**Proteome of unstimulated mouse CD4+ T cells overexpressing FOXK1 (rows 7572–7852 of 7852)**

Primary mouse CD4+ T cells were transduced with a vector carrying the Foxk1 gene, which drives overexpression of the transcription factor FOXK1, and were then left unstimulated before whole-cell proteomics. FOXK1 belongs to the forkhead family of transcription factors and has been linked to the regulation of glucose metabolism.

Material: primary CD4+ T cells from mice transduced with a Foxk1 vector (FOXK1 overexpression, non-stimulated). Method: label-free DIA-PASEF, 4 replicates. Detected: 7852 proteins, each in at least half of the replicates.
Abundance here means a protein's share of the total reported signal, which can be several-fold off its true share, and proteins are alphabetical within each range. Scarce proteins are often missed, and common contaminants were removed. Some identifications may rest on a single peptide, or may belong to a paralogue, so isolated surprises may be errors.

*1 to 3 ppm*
RIKEN cDNA 2310050C09 gene (2310050C09Rik); Putative monooxygenase p33MONOX (4833439L19Rik); Monoacylglycerol lipase ABHD2 (Abhd2); 1-acylglycerol-3-phosphate O-acyltransferase ABHD5 (Abhd5); Disintegrin and metalloproteinase domain-containing protein 8 (Adam8); Aryl hydrocarbon receptor (Ahr); AFG2-interacting ribosome maturation factor (Airim); Aldo-keto reductase a (Akr1c12); UDP-N-acetylglucosamine transferase subunit ALG14 (Alg14); DNA oxidative demethylase ALKBH2 (Alkbh2); S-adenosylmethionine decarboxylase proenzyme 2 (Amd2/Amd1); Anaphase-promoting complex subunit 15 (Anapc15).
Ankyrin repeat domain 12 (Ankrd12); Apolipoprotein M (Apom); AT-rich interactive domain-containing protein 5B (Arid5b); Armadillo repeat-containing protein 5 (Armc5); Cyclic AMP-dependent transcription factor ATF-3 (Atf3); Sarcoplasmic/endoplasmic reticulum calcium ATPase 1 (Atp2a1); Ataxin-1-like (Atxn1l); Ataxin-7 (Atxn7); Basic leucine zipper transcriptional factor ATF-like 3 (Batf3); B-cell CLL/lymphoma 9 protein (Bcl9); Golgin-45 (Blzf1); Breast cancer metastasis-suppressor 1-like protein (Brms1l).
Protein BTG2 (Btg2); CDK5 and ABL1 enzyme substrate 1 (Cables1); Calmodulin-regulated spectrin-associated protein 2 (Camsap2); Calpain small subunit 2 (Capns2); Chromobox protein homolog 7 (Cbx7); Coiled-coil domain-containing protein 186 (Ccdc186); C-C chemokine receptor type 5 (Ccr5); Platelet glycoprotein 4 (Cd36); Cadherin-24 (Cdh24); CCAAT/enhancer-binding protein beta (Cebpb); Centromere protein M (Cenpm); Centrosomal protein of 290 kDa (Cep290).
Chromodomain-helicase-DNA-binding protein 6 (Chd6); Cytokine-inducible SH2-containing protein (Cish); H(+)/Cl(-) exchange transporter 4 (Clcn4); CAP-Gly domain-containing linker protein 2 (Clip2); Dual specificity protein kinase CLK4 (Clk4); Collagen alpha-1(XV) chain (Col15a1); Collagen alpha-1(II) chain (Col2a1); Collagen alpha-2(VI) chain (Col6a2); E3 ubiquitin-protein ligase COP1 (Cop1); Carnitine O-acetyltransferase (Crat); DNA-directed RNA polymerase III subunit RPC9 (Crcp); Centrosome and spindle pole associated protein 1 (Cspp1).
Cathepsin O (Ctso); RIKEN cDNA D030056L22 gene (D030056L22Rik); D-2-hydroxyglutarate dehydrogenase, mitochondrial (D2hgdh); DDB1- and CUL4-associated factor 10 (Dcaf10); DDB1- and CUL4-associated factor 15 (Dcaf15); DDB1- and CUL4-associated factor 17 (Dcaf17); Serine/threonine-protein kinase DCLK2 (Dclk2); DnaJ homolog subfamily B member 3 (Dnajb3); DnaJ homolog subfamily B member 9 (Dnajb9); DnaJ homolog subfamily C member 25 (Dnajc25); Deoxyribonuclease-1-like 1 (Dnase1l1); Dystrobrevin beta (Dtnb).
Cytoplasmic dynein 2 intermediate chain 1 (Dync2i1); Cytoplasmic dynein 2 intermediate chain 2 (Dync2i2); Interleukin-27 subunit beta (Ebi3); Very long chain fatty acid elongase 6 (Elovl6); Endoglin (Eng); ER membrane associated RNA degradation (Ermard); Estrogen related receptor, alpha (Esrra); Electron transfer flavoprotein beta subunit lysine methyltransferase (Etfbkmt); Histone-lysine N-methyltransferase EZH1 (Ezh1); Fanconi anemia core complex-associated protein 24 (Faap24); Protein FAM110A (Fam110a); Protein FAM193B (Fam193b).
FAST kinase domain-containing protein 1, mitochondrial (Fastkd1); Fibrosin-like 1 (Fbrsl1); F-box only protein 42 (Fbxo42); Protein fem-1 homolog A-A (Fem1aa); Forkhead box protein M1 (Foxm1); FSD1-like protein (Fsd1l); Alpha-(1,3)-fucosyltransferase 7 (Fut7); Lysophospholipase D GDPD1 (Gdpd1); Glycoprotein integral membrane protein 1 (Ginm1); Keratin associated protein 4-8 (Gm11596); Zinc finger protein 433 (Gm32687); Zinc finger protein 935 (Gm49359).
G protein-coupled receptor associated sorting protein 3 (Gprasp3); Alanine aminotransferase 2 (Gpt2); Metabotropic glutamate receptor 1 (Grm1); Class II histocompatibility antigen, M beta 1 chain (H2-DMb1); Homeodomain-interacting protein kinase 1 (Hipk1); Immediate early response gene 5 protein (Ier5); Immunoglobulin kappa variable 1-99 (Igkv1-110); Inhibitor of nuclear factor kappa-B kinase-interacting protein (Ikbip); INO80 complex subunit D (Ino80d); Integrin alpha-2 (Itga2); JmjC domain-containing protein 8 (Jmjd8); Junction-mediating and -regulatory protein (Jmy).
Bifunctional peptidase and arginyl-hydroxylase JMJD5 (Kdm8); Kinesin-like protein KIF7 (Kif7); Kelch domain-containing protein 10 (Klhdc10); Kelch-like protein 22 (Klhl22); Lymphocyte transmembrane adapter 1 (Lax1); tRNA wybutosine-synthesizing protein 4 (Lcmt2); Leucine-rich repeat-containing protein 20 (Lrrc20); Leucine-rich repeat-containing protein 58 (Lrrc58); E3 ubiquitin-protein ligase LRSAM1 (Lrsam1); Lymphotoxin-alpha (Lta); LysM and putative peptidoglycan-binding domain-containing protein 3 (Lysmd3); Mitogen-activated protein kinase 11 (Mapk11).
S-adenosylmethionine synthase isoform type-1 (Mat1a); Membrane-bound glycerophospholipid O-acyltransferase 1 (Mboat1); E3 ubiquitin-protein ligase Mdm2 (Mdm2); RNA-binding E3 ubiquitin-protein ligase MEX3C (Mex3c); Mitoguardin 1 (Miga1); Mitoguardin 2 (Miga2); Major intrinsically disordered Notch2-binding receptor 1 (Minar1); MAGUK p55 subfamily member 2 (Mpp2); Mitochondrial ubiquitin ligase activator of NFKB 1 (Mul1); Transcriptional activator Myb (Myb); Myosin-1 (Myh1); Neuralized-like protein 4 (Neurl4).
Nicotinamide riboside kinase 1 (Nmrk1); Nucleotide-binding oligomerization domain-containing protein 1 (Nod1); NAD(P)H dehydrogenase [quinone] 1 (Nqo1); Olfactory receptor 536 (Or12j5); Protein orai-2 (Orai2); Phosphofurin acidic cluster sorting protein 2 (Pacs2); Partner and localizer of BRCA2 (Palb2); Paralemmin-1 (Palm); InaD-like protein (Patj); Myomegalin (Pde4dip); All trans-polyprenyl-diphosphate synthase PDSS1 (Pdss1); Peroxisome biogenesis factor 2 (Pex2).
Polyhomeotic-like protein 1 (Phc1); Serine/threonine-protein kinase pim-1 (Pim1); E3 ubiquitin-protein ligase Praja-2 (Pja2); Plakophilin-2 (Pkp2); 85/88 kDa calcium-independent phospholipase A2 (Pla2g6); Phospholipase B-like 1 (Plbd1); Pleckstrin homology domain-containing family M member 1 (Plekhm1); Phospholipid phosphatase 1 (Plpp1); Plastin-3 (Pls3); Plexin-B2 (Plxnb2); DNA polymerase iota (Poli); Serum paraoxonase/lactonase 3 (Pon3).
Periplakin (Ppl); Protease-associated domain-containing protein 1 (Pradc1); cAMP-dependent protein kinase type II-beta regulatory subunit (Prkar2b); Proline rich 14-like (Prr14l); Prostaglandin E2 receptor EP4 subtype (Ptger4); Uncharacterized protein C15orf61 homolog (Q0VG49); Protein C3orf33 homolog (Q8BN57); UPF0449 protein C19orf25 homolog (Q9D7E4); Rab11 family-interacting protein 4 (Rab11fip4); Ras-related protein Rab-12 (Rab12); RNA-binding protein 48 (Rbm48); E3 ubiquitin-protein ligase RFWD3 (Rfwd3).
RILP-like protein 1 (Rilpl1); RAB7A-interacting MON1-CCZ1 complex subunit 1 (Rimoc1); Required for meiotic nuclear division protein 1 homolog (Rmnd1); RING finger protein 145 (Rnf145); E3 ubiquitin-protein ligase RNF4 (Rnf4); E3 ubiquitin-protein ligase NRDP1 (Rnf41); S-adenosylmethionine sensor upstream of mTORC1 (Samtor); Protein transport protein Sec61 subunit alpha isoform 2 (Sec61a2); Sentrin-specific protease 2 (Senp2); Serine/threonine-protein kinase SIK2 (Sik2); SKI-like (Skil); Thiamine transporter 1 (Slc19a2).
Proton-coupled zinc antiporter SLC30A1 (Slc30a1); Glucose-6-phosphate exchanger SLC37A1 (Slc37a1); Sugar transporter SWEET1 (Slc50a1); Solute carrier family 52, riboflavin transporter, member 2 (Slc52a2); Sodium/hydrogen exchanger 9 (Slc9a9); SMC5-SMC6 complex localization factor protein 1 (Slf1); Small integral membrane protein 11 (Smim11); snRNA-activating protein complex subunit 2 (Snapc2); SNF-related serine/threonine-protein kinase (Snrk); Spatacsin (Spg11); Spindlin-2C (Spin2c); Sprouty-related, EVH1 domain-containing protein 1 (Spred1).
SREBP regulating gene protein (Spring1); Protein sprouty homolog 1 (Spry1); SLIT-ROBO Rho GTPase-activating protein 3 (Srgap3); Type 2 lactosamine alpha-2,3-sialyltransferase (St3gal6); Sushi domain-containing protein 3 (Susd3); T-cell activation inhibitor, mitochondrial (TCAIM); Tyrosine-protein kinase (Tec); Threonine synthase-like 1 (Thnsl1); Transmembrane protein 120B (Tmem120b); Transmembrane protein 50A (Tmem50a); Thymosin beta (Tmsb15b1); Tumor necrosis factor receptor superfamily member 1A (Tnfrsf1a).
Poly [ADP-ribose] polymerase tankyrase-1 (Tnks); Tubulin polyglutamylase complex subunit 1 (Tpgs1); TP53-regulated inhibitor of apoptosis 1 (Triap1); tRNA (uracil-5-)-methyltransferase homolog B (Trmt2b); Tubulin monoglutamylase TTLL4 (Ttll4); Serine/threonine-protein kinase Kist (Uhmk1); Ubiquitin carboxyl-terminal hydrolase 32 (Usp32); WD repeat and FYVE domain-containing protein 2 (Wdfy2); Zinc finger and BTB domain containing 38 (Zbtb38); Zinc finger protein 110 (Zfp110); mRNA decay activator protein ZFP36 (Zfp36); Zinc finger protein 597 (Zfp597).
Zinc finger protein 715 (Zfp715); Zinc finger protein 748 (Zfp748); Regulator of sex-limitation candidate 16 (Zfp874b); Zinc finger protein 930 (Zfp930); Zinc finger protein 422, related sequence 1 (Zfp955a); Zinc finger protein 961 (Zfp961); Zinc finger protein 318 (Znf318); Zinc finger protein 431 (Znf431); Zinc finger protein 467 (Znf467); Zinc finger protein 827 (Znf827); Zinc finger SCAN domains 29 (Zscan29).

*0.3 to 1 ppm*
RIKEN cDNA 1500009L16 gene (1500009L16Rik); AT-rich interactive domain-containing protein 3B (Arid3b); Phospholipid-transporting ATPase VA (Atp10a); UDP-GalNAc:beta-1,3-N-acetylgalactosaminyltransferase 2 (B3galnt2); Bromodomain adjacent to zinc finger domain protein 2B (Baz2b); BCL-6 corepressor-like protein 1 (Bcorl1); BEN domain-containing protein 5 (Bend5); Biogenesis of lysosome-related organelles complex 1 subunit 6 (Bloc1s6); Carbonic anhydrase 13 (Ca13); Beta-gamma crystallin domain containing 3 (Crybg3); Cysteine sulfinic acid decarboxylase (Csad); Differentially expressed in FDCP 8 (Def8).
DiGeorge syndrome critical region gene 2 (Dgcr2); Ectonucleoside triphosphate diphosphohydrolase 7 (Entpd7); Endosome-associated-trafficking regulator 1 (Entr1); Epsin-2 (Epn2); ETS translocation variant 2 (Etv2); Exonuclease 1 (Exo1); Fas-activated serine/threonine kinase (Fastk); F-box/WD repeat-containing protein 4 (Fbxw4); High affinity immunoglobulin epsilon receptor subunit gamma (Fcer1g); F-BAR domain only protein 2 (Fcho2); GDNF family receptor alpha-2 (Gfra2); Gypsy retrotransposon integrase-like protein 1 (Gin1).
E3 ubiquitin-protein ligase RNF8 (Gm28043); Predicted gene 28374 (Gm28374); Kelch repeat and BTB domain-containing protein 8 (Kbtbd8); Kelch-like 5 (Klhl5); Serine/threonine-protein kinase LATS2 (Lats2); Membrane-bound transcription factor site-1 protease (Mbtps1); Metaxin (Mtx3); Max dimerization protein 4 (Mxd4); Nuclear receptor coactivator 4 (Ncoa4); Neurexin-1 (Nrxn1); Bifunctional 3'-phosphoadenosine 5'-phosphosulfate synthase 2 (Papss2); Pleckstrin homology domain-containing family M member 2 (Plekhm2).
Protein phosphatase 1M (Ppm1m); Rhomboid domain-containing protein 2 (Rhbdd2); E3 ubiquitin-protein ligase RNF187 (Rnf187); E3 ubiquitin-protein ligase RNF19A (Rnf19a); Ras-related GTP-binding protein B (Rragb); RUN domain-containing protein 1 (Rundc1); Sentrin-specific protease 5 (Senp5); Serpin B10 (Serpinb10); Sodium/bile acid cotransporter 7 (Slc10a7); Monocarboxylate transporter 7 (Slc16a6); Brain mitochondrial carrier protein 1 (Slc25a14); Solute carrier family 25 member 36 (Slc25a36).
Nucleotide sugar transporter SLC35D2 (Slc35d2); Proton-coupled amino acid transporter 1 (Slc36a1); Small integral membrane protein 7 (Smim7); Sorting nexin-33 (Snx33); Serine racemase (Srr); Double-stranded RNA-binding protein Staufen homolog 2 (Stau2); Homeobox protein TGIF2 (Tgif2); Tripartite motif-containing protein 44 (Trim44); Transient receptor potential cation channel subfamily M member 7 (Trpm7); Ubiquitin carboxyl-terminal hydrolase 20 (Usp20); Palmitoyltransferase ZDHHC9 (Zdhhc9); Zinc finger protein 651 (Zfp651).
Zinc finger protein 81 (Zfp81); Zinc finger protein 959 (Zfp959); Zinc finger-containing ubiquitin peptidase 1 (Zup1).

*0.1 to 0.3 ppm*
Catenin beta-1 (Ctnnb1); Protein EVI2A (Evi2a); Zinc finger protein 472 (Zfp472).